# Zea mays ZmpDCT2 Dicarboxylic acid transporter2

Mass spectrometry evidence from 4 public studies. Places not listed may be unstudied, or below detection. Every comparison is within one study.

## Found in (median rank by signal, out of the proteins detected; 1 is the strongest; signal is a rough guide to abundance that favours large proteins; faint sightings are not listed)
  leaf  no. 320 of 1500 (2 studies, 88 to 550)
  root  no. 870 of 1600 (2 studies, 380 to 1400)

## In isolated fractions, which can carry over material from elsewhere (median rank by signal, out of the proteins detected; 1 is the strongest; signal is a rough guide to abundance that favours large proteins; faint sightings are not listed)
  leaf, depleted of abundant proteins  no. 430 of 2100 (1 study)

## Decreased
  leaves of popcorn inbred line P2 (high nitrogen use efficiency) at V6 stage | low nitrogen (10% N) vs high nitrogen (100% N) | 1.6x (n=3)